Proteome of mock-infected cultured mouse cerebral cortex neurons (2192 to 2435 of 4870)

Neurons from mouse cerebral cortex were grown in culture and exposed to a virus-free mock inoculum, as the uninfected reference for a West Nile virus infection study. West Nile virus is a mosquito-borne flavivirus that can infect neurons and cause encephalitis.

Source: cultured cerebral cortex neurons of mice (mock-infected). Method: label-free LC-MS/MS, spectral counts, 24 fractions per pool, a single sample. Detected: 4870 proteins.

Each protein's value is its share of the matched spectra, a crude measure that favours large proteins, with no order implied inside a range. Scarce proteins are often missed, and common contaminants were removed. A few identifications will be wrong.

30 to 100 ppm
gene name,protein
Abhd12,Lysophosphatidylserine lipase ABHD12
Acot9,"Acyl-coenzyme A thioesterase 9, mitochondrial"
Acsbg1,Long-chain-fatty-acid--CoA ligase ACSBG1
Actr3b,Actin-related protein 3B
Agtpbp1,Cytosolic carboxypeptidase 1
Alcam,CD166 antigen
Anapc4,Anaphase-promoting complex subunit 4
Apba2,Amyloid-beta A4 precursor protein-binding family A member 2
Apip,Methylthioribulose-1-phosphate dehydratase
Apmap,Adipocyte plasma membrane-associated protein
Arfgap1,ADP-ribosylation factor GTPase-activating protein 1
Arfgap2,ADP-ribosylation factor GTPase-activating protein 2
Arhgap33,Rho GTPase-activating protein 33
Armcx2,Armadillo repeat-containing X-linked protein 2
Arpc5l,Actin-related protein 2/3 complex subunit 5-like protein
Arvcf,Splicing regulator ARVCF
Ash2l,Set1/Ash2 histone methyltransferase complex subunit ASH2
Atp5me,"ATP synthase F(0) complex subunit e, mitochondrial"
Atp6v1f,V-type proton ATPase subunit F
Bcap31,B-cell receptor-associated protein 31
Brsk2,Serine/threonine-protein kinase BRSK2
Bsg,Basigin
Bud31,Protein BUD31 homolog
Ccdc22,Coiled-coil domain-containing protein 22
Cdc42ep4,Cdc42 effector protein 4
Chmp4b,Charged multivesicular body protein 4b
Chmp5,Charged multivesicular body protein 5
Chmp7,Charged multivesicular body protein 7
Chn1,N-chimaerin
Chordc1,Cysteine and histidine-rich domain-containing protein 1
Clcn6,H(+)/Cl(-) exchange transporter 6
Cntn2,Contactin-2
Commd3,COMM domain-containing protein 3
Crtc1,CREB-regulated transcription coactivator 1
Csnk1d/Csnk1e,Casein kinase I isoform delta
Cwf19l1,CWF19-like protein 1
Cyb5a,Cytochrome b5
Cyb5b,Cytochrome b5 type B
Czib,CXXC motif containing zinc binding protein
Daam1,Disheveled-associated activator of morphogenesis 1
Dapk1,Death-associated protein kinase 1
Dcaf5,DDB1- and CUL4-associated factor 5
Dctn3,Dynactin subunit 3
Ddx54,ATP-dependent RNA helicase DDX54
Denr,Density-regulated protein
Dmap1,DNA methyltransferase 1-associated protein 1
Dnajc10,DnaJ homolog subfamily C member 10
Dnajc11,DnaJ homolog subfamily C member 11
Dnajc6,Auxilin
Dpp6,A-type potassium channel modulatory protein DPP6
Dync2h1,Cytoplasmic dynein 2 heavy chain 1
Dynlrb1,Dynein light chain roadblock-type 1
Dyrk1a,Dual specificity tyrosine-phosphorylation-regulated kinase 1A
Ecsit,"Evolutionarily conserved signaling intermediate in Toll pathway, mitochondrial"
Eif2b2,Translation initiation factor eIF2B subunit beta
Eif4enif1,Eukaryotic translation initiation factor 4E transporter
Epn2,Epsin-2
Ergic1,Endoplasmic reticulum-Golgi intermediate compartment protein 1
Exosc8,Exosome complex component RRP43
Ezh2,Histone-lysine N-methyltransferase EZH2
Fam169a,Soluble lamin-associated protein of 75 kDa
Fam171a2,Protein FAM171A2
Fam91a1,Protein FAM91A1
Fat4,Protocadherin Fat 4
Fen1,Flap endonuclease 1
Fkbp15,FK506-binding protein 15
Flot1,Flotillin-1
Fyttd1,UAP56-interacting factor
Gabbr1,Gamma-aminobutyric acid type B receptor subunit 1
Gad1,Glutamate decarboxylase 1
Gas7,Growth arrest-specific protein 7
Gatad2a,Transcriptional repressor p66 alpha
Gatd1,Glutamine amidotransferase-like class 1 domain-containing protein 1
Gcc1,GRIP and coiled-coil domain-containing protein 1
Gid8,Glucose-induced degradation protein 8 homolog
Gmds,"GDP-mannose 4,6 dehydratase"
Gprasp1,G-protein coupled receptor-associated sorting protein 1
Gstm5,Glutathione S-transferase Mu 5
Gtf2f1,General transcription factor IIF subunit 1
Hacd3,Very-long-chain (3R)-3-hydroxyacyl-CoA dehydratase 3
Hdac1,Histone deacetylase 1
Hibadh,"3-hydroxyisobutyrate dehydrogenase, mitochondrial"
Hmbs,Porphobilinogen deaminase
Hpf1,Histone PARylation factor 1
Hspa1a/Hspa1b,Heat shock 70 kDa protein 1A
Igf2bp2,Insulin-like growth factor 2 mRNA-binding protein 2
Iqsec1/Iqsec2,IQ motif and SEC7 domain-containing protein 1
Isoc1,Isochorismatase domain-containing protein 1
Isoc2a,Isochorismatase domain-containing protein 2A
Itpk1,Inositol-tetrakisphosphate 1-kinase
Kat7,Histone acetyltransferase KAT7
Kifbp,KIF-binding protein
Kpna2,Importin subunit alpha-1
Lancl1,Glutathione S-transferase LANCL1
Lman2,Vesicular integral-membrane protein VIP36
Lpcat1,Lysophosphatidylcholine acyltransferase 1
Lrch2,Leucine-rich repeat and calponin homology domain-containing protein 2
Lztfl1,Leucine zipper transcription factor-like protein 1
Mad1l1,Mitotic spindle assembly checkpoint protein MAD1
Man2c1,Alpha-mannosidase 2C1
Map2k2,Dual specificity mitogen-activated protein kinase kinase 2
Mast1,Microtubule-associated serine/threonine-protein kinase 1
Mat2b,Methionine adenosyltransferase 2 subunit beta
Med12,Mediator of RNA polymerase II transcription subunit 12
Mesd,LRP chaperone MESD
Mgst3,"Glutathione S-transferase 3, mitochondrial"
Micos13,MICOS complex subunit MIC13
Mlec,Malectin
Mpc2,Mitochondrial pyruvate carrier 2
Mpi,Mannose-6-phosphate isomerase
Mrps23,Small ribosomal subunit protein mS23
Mtch1,Mitochondrial carrier homolog 1
Mtmr2,"Phosphatidylinositol-3,5-bisphosphate 3-phosphatase MTMR2"
Myl6b,Myosin light chain 6B
Myo9a,Unconventional myosin-IXa
Naa10,N-alpha-acetyltransferase 10
Ncam2,Neural cell adhesion molecule 2
Ncan,Neurocan core protein
Ncor1,Nuclear receptor corepressor 1
Ndufa11,NADH dehydrogenase [ubiquinone] 1 alpha subcomplex subunit 11
Ndufb9,NADH dehydrogenase [ubiquinone] 1 beta subcomplex subunit 9
Nelfb,Negative elongation factor B
Nell2,Protein kinase C-binding protein NELL2
Nop14,Nucleolar protein 14
Nr2f1,COUP transcription factor 1
Nsg1,Neuronal vesicle trafficking-associated protein 1
Nt5c,"5'(3')-deoxyribonucleotidase, cytosolic type"
Nub1,NEDD8 ultimate buster 1
Nudcd1,NudC domain-containing protein 1
Nufip2,FMR1-interacting protein NUFIP2
Nup62,Nuclear pore glycoprotein p62
Osbpl11,Oxysterol-binding protein-related protein 11
Pacsin1,Protein kinase C and casein kinase substrate in neurons protein 1
Pak1ip1,p21-activated protein kinase-interacting protein 1
Pcbp4,Poly(rC)-binding protein 4
Pck2,"Phosphoenolpyruvate carboxykinase [GTP], mitochondrial"
Pcnp,PEST proteolytic signal-containing nuclear protein
Pdcd6,Programmed cell death protein 6
Pde10a,"cAMP and cAMP-inhibited cGMP 3',5'-cyclic phosphodiesterase 10A"
Pde2a,"cGMP-dependent 3',5'-cyclic phosphodiesterase"
Pea15,Astrocytic phosphoprotein PEA-15
Pef1,Peflin
Pelp1,"Proline-, glutamic acid- and leucine-rich protein 1"
Pex19,Peroxisomal biogenesis factor 19
Pfdn1,Prefoldin subunit 1
Pgp,Glycerol-3-phosphate phosphatase
Pgrmc2,Membrane-associated progesterone receptor component 2
Phf24,PHD finger protein 24
Pikfyve,1-phosphatidylinositol 3-phosphate 5-kinase
Pitpnc1,Cytoplasmic phosphatidylinositol transfer protein 1
Plcl2,Inactive phospholipase C-like protein 2
Pld3,5'-3' exonuclease PLD3
Plpbp,Pyridoxal phosphate homeostasis protein
Plxnc1,Plexin-C1
Ppil2,RING-type E3 ubiquitin-protein ligase PPIL2
Ppp3r1,Calcineurin subunit B type 1
Ppt1,Palmitoyl-protein thioesterase 1
Ppwd1,Peptidylprolyl isomerase domain and WD repeat-containing protein 1
Praf2,PRA1 family protein 2
Prkca,Protein kinase C alpha type
Prkcb,Protein kinase C beta type
Prpf38b,Pre-mRNA-splicing factor 38B
Prpsap1,Phosphoribosyl pyrophosphate synthase-associated protein 1
Psmd8,26S proteasome non-ATPase regulatory subunit 8
Psmd9,26S proteasome non-ATPase regulatory subunit 9
Ptprk,Receptor-type tyrosine-protein phosphatase kappa
Ptrh2,"Peptidyl-tRNA hydrolase 2, mitochondrial"
Q8C3W1,Uncharacterized protein C1orf198 homolog
Qki,KH domain-containing RNA-binding protein QKI
Rab3gap1,Rab3 GTPase-activating protein catalytic subunit
Rad50,DNA repair protein RAD50
Rai1,Retinoic acid-induced protein 1
Ranbp9,Ran-binding protein 9
Rap2a,Ras-related protein Rap-2a
Rars2,"Probable arginine--tRNA ligase, mitochondrial"
Rasa3,Ras GTPase-activating protein 3
Rbfox2,RNA binding protein fox-1 homolog 2
Rbm17,Splicing factor 45
Rcor2,REST corepressor 2
Rdh14,Retinol dehydrogenase 14
Rnps1,RNA-binding protein with serine-rich domain 1
Rpl34,Large ribosomal subunit protein eL34
Rpl36,Large ribosomal subunit protein eL36
Saal1,Protein SAAL1
Setd3,Actin-histidine N-methyltransferase
Sez6l2,Seizure 6-like protein 2
Shank2,SH3 and multiple ankyrin repeat domains protein 2
Shmt1,"Serine hydroxymethyltransferase, cytosolic"
Sipa1l2,Signal-induced proliferation-associated 1-like protein 2
Smap,Small acidic protein
Smarca1,SWI/SNF-related matrix-associated actin-dependent regulator of chromatin subfamily A member 1
Smndc1,Survival of motor neuron-related-splicing factor 30
Smpd4,Sphingomyelin phosphodiesterase 4
Snx16,Sorting nexin-16
Sod2,"Superoxide dismutase [Mn], mitochondrial"
Sorl1,Sortilin-related receptor
Spag7,Sperm-associated antigen 7
Spcs2,Signal peptidase complex subunit 2
Spr,Sepiapterin reductase
Sri,Sorcin
Srprb,Signal recognition particle receptor subunit beta
Stat1,Signal transducer and activator of transcription 1
Stk38,Serine/threonine-protein kinase 38
Stk39,STE20/SPS1-related proline-alanine-rich protein kinase
Stt3b,Dolichyl-diphosphooligosaccharide--protein glycosyltransferase subunit STT3B
Sun1,SUN domain-containing protein 1
Syn2,Synapsin-2
Tagln2,Transgelin-2
Taok2,Serine/threonine-protein kinase TAO2
Tbc1d24,TBC1 domain family member 24
Terf2,Telomeric repeat-binding factor 2
Tgm2,Protein-glutamine gamma-glutamyltransferase 2
Thumpd3,tRNA (guanine(6)-N(2))-methyltransferase THUMP3
Tjp2,Tight junction protein 2
Tmcc1,Transmembrane and coiled-coil domains protein 1
Tmsb10,Thymosin beta-10
Tmx2,Thioredoxin-related transmembrane protein 2
Tmx4,Thioredoxin-related transmembrane protein 4
Tnrc6b,Trinucleotide repeat-containing gene 6B protein
Tor1aip1,Torsin-1A-interacting protein 1
Tpd52l2,Tumor protein D54
Trappc9,Trafficking protein particle complex subunit 9
Trim9,E3 ubiquitin-protein ligase TRIM9
Trir,Telomerase RNA component interacting RNase
Ttyh3,Protein tweety homolog 3
Txndc12,Thioredoxin domain-containing protein 12
Txndc9,Thioredoxin domain-containing protein 9
Ube2m,NEDD8-conjugating enzyme Ubc12
Ube2z,Ubiquitin-conjugating enzyme E2 Z
Ufd1,Ubiquitin recognition factor in ER-associated degradation protein 1
Unc45a,Protein unc-45 homolog A
Unk,RING finger protein unkempt homolog
Utp20,Small subunit processome component 20 homolog
Vat1l,Synaptic vesicle membrane protein VAT-1 homolog-like
Vps35l,VPS35 endosomal protein-sorting factor-like
Vsnl1,Visinin-like protein 1
Vti1b,Vesicle transport through interaction with t-SNAREs homolog 1B
Wbp2,WW domain-binding protein 2
Wdr12,Ribosome biogenesis protein WDR12
Wdr18,WD repeat-containing protein 18
Wdr33,pre-mRNA 3' end processing protein WDR33
Wdr81,WD repeat-containing protein 81
Xpot,Exportin-T
Xrcc1,DNA repair protein XRCC1